Title: Equus caballus CUTC (Copper homeostasis protein cutC homolog) [A0A9L0SAN9]

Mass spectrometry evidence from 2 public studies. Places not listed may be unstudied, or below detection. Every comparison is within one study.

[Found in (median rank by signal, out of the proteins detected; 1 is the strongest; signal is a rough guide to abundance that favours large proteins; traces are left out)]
superficial digital flexor tendon: no. 2100 of 4600 (1 study)
articular cartilage: no. 1800 of 3000 (1 study)
common digital extensor tendon: no. 2300 of 3800 (1 study)
deep digital flexor tendon: no. 2500 of 3900 (1 study)